APOA2 (Apolipoprotein A-II) in Canis lupus [E2RAK7]

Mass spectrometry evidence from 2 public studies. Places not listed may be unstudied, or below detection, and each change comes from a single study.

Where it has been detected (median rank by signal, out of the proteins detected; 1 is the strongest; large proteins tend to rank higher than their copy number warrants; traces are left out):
blood plasma	no. 35 of 220 (1 study)

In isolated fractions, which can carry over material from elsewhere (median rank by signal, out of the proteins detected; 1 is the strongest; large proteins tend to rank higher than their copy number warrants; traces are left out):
cerebrospinal fluid, SEC fraction 5	no. 17 of 1200 (1 study)
cerebrospinal fluid, depleted of abundant proteins	no. 34 of 1100 (1 study)
cerebrospinal fluid, SEC fraction 4	no. 55 of 1100 (1 study)
cerebrospinal fluid, extracellular vesicles	no. 150 of 1300 (1 study)

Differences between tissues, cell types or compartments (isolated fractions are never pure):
pooled cerebrospinal fluid from dogs | SEC fraction 3 vs SEC fraction 5 | 43-fold lower (n=3)